## RPL21A Large ribosomal subunit protein eL21, Candida albicans

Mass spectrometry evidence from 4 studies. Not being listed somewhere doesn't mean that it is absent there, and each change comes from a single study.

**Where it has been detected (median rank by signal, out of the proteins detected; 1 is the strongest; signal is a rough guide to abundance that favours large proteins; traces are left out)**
• cultured cells; #79 of 3600 (3 studies, 35 to 130)
• bone marrow-derived macrophages (Mus musculus with Candida albicans); #480 of 9300 (1 study)

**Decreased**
• Lee medium vs YNB minimal medium [Candida albicans SC5314 cells]: 1.6× (n=4)